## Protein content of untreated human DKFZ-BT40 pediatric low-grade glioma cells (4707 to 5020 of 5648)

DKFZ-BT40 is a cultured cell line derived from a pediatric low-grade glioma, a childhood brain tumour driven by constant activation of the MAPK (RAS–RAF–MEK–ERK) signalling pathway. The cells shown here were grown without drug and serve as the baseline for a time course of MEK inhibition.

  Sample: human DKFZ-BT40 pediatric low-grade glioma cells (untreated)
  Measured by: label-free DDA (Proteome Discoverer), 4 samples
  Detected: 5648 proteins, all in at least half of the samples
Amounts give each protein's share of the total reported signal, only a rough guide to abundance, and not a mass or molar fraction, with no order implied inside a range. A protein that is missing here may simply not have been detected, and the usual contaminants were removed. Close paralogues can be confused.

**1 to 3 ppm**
  ABCB8
  ACVR1
  ADAM15
  ADO
  AK6
  ALKBH4
  ANAPC4
  ANO1
  ANO10
  APTX
  ARAF
  ATP2B2
  ATP9A
  BAG4
  BAHD1
  BAZ1A
  BAZ2A
  BBX
  BCL9
  BET1L
  BGN
  BICD2
  BLOC1S3
  BORCS6
  BRD7
  BRI3BP
  BTBD1
  C17orf75
  C2orf69
  C5orf24
  C9orf40
  CAAP1
  CAMK1
  CAMLG
  CAPN5
  CBX6
  CCDC82
  CCNA2
  CCNL2
  CCNYL1
  CDC42EP2
  CDCA3
  CDYL
  CLASRP
  CLIC6
  CLK3
  CLN3
  CNOT4
  COG1
  COG2
  COMMD4
  COPRS
  COQ3
  CORO1A
  CRELD2
  CRIM1
  CRTC2
  CRYBG3
  CTIF
  CTNNA2
  DCP1A
  DDX10
  DDX49
  DECR2
  DENND4A
  DGAT1
  DHRS1
  DLG5
  DMAP1
  DNASE1L1
  DNMT3A
  DPCD
  DPH5
  DVL2
  ECT2
  EDIL3
  EED
  EGLN1
  EHD3
  EIF1AD
  ELOA
  ENDOD1
  ENTPD6
  EPB41L5
  EPHB1
  EPHB4
  EPPK1
  ERICH1
  ETS1
  EYA3
  EZH2
  FAM118B
  FAM20B
  FAM210A
  FAM210B
  FAM8A1
  FASTKD1
  FGF2
  GEMIN7
  GET4
  GGCX
  GLA
  GOLGA7
  GORASP1
  GPC1
  GSPT2
  GSTM4
  GTF3C5
  GTPBP10
  GTPBP3
  HDAC3
  HERC5
  HINT3
  IFNGR1
  IGSF8
  IL6ST
  ING5
  INTS7
  IRAK2
  JUND
  KIAA0319L
  KIF21A
  KIFAP3
  KLHL5
  KNTC1
  KRT7
  KYNU
  LAMA2
  LARP6
  LGR4
  LIPA
  LYAR
  MADD
  MAF1
  MAN2C1
  MAP2K3
  MB21D2
  MBLAC2
  MEAF6
  MED25
  MED28
  MED6
  MEF2A
  METTL13
  MGAT4B
  MIA2
  MICU1
  MIS12
  MKRN2
  MME
  MOCOS
  MORC3
  MPV17L2
  MSTO1
  MTFP1
  MTX3
  MVK
  NADK
  NARS2
  NCALD
  NCOA3
  NDUFAF1
  NISCH
  NLE1
  NMT2
  NOC3L
  NOP14
  NR2C2
  NRM
  NSL1
  NSMCE1
  NT5C3A
  NUDT4
  ORC5
  OSBPL5
  OSBPL9
  PALS1
  PARD3
  PATL1
  PCMTD1
  PEX3
  PEX6
  PGS1
  PI4KB
  PIK3C3
  PIKFYVE
  PKD2
  PLEKHA5
  POC5
  PODXL
  POMGNT1
  PPP1R21
  PPP2R5C
  PPP4R3B
  PPTC7
  PRKCI
  PRKD3
  PRPSAP1
  PSD3
  PSMB10
  PTDSS1
  PTPMT1
  PTPN14
  PTPN9
  PUDP
  PYURF
  QPCTL
  QSER1
  RAB8B
  RALGAPA1
  RASSF8
  RBM23
  RBM28
  RBM45
  RBPMS
  RCC1L
  RDH13
  RFX5
  RGPD4
  RHBDD2
  RIOX1
  RIPOR1
  RMDN2
  RNASEH1
  RPP25L
  RPS6KA5
  RUSF1
  SAP130
  SCG2
  SCPEP1
  SDAD1
  SEMA7A
  SESN2
  SETD5
  SHROOM2
  SLC1A4
  SLC30A1
  SLC66A2
  SLC7A6
  SMG1
  SMPD1
  SORT1
  SPRED1
  SPRED2
  SPRYD7
  SRCAP
  STAG1
  STIM2
  STK25
  SUZ12
  SYNE3
  SZRD1
  TACC2
  TAF10
  TAF9B
  TANC1
  TAPT1
  TBP
  TCEAL3
  TERF2
  TES
  TFB2M
  TFPI
  TGS1
  THBD
  THBS3
  TJAP1
  TK2
  TMCC3
  TMEM106B
  TMEM115
  TNFRSF11B
  TPCN1
  TPD52
  TPRG1L
  TPST1
  TRAF2
  TRAPPC6B
  TRIM4
  TRMT11
  TSEN34
  TXNDC15
  TXNDC9
  UBE2B
  UBE2Z
  UBTD1
  URB2
  USP16
  USP34
  VAMP5
  VPS25
  VPS26B
  VPS35L
  VPS52
  VTI1B
  WDR46
  WDR59
  WIPI2
  XIAP
  XPC
  XPR1
  XYLB
  YJU2B
  ZBTB20
  ZCCHC3
  ZEB2
  ZFC3H1
  ZFYVE16
  ZMIZ1
  ZNF106
  ZNF148
  ZNF217
  ZNF316
  ZRSR2